== Bacteroides thetaiotaomicron BT_0557 (Carbamyl phosphate synthetase) [Q8AAA8] ==

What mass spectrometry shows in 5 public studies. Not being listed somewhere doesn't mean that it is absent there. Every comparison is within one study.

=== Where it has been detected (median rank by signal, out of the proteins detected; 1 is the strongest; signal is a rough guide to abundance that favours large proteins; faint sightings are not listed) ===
  cultured cells	rank 410 of 1900 (4 studies, 200 to 540)
  cultured cells (Bacteroides thetaiotaomicron with Agathobacter rectalis)	rank 500 of 2000 (1 study)

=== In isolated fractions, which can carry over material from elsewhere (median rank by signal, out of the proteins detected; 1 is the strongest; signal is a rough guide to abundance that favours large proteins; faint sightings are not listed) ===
  cultured cells, membranes	rank 460 of 3200 (1 study)

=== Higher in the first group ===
  BT1221 (G6PDH) deletion vs wild type — whole cells of Bacteroides thetaiotaomicron VPI-5482 — 3x (n=6)

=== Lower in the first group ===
  co-culture with Agathobacter rectalis vs mono-culture — Bacteroides thetaiotaomicron grown anaerobically in mGAM medium — 1.5x (n=4)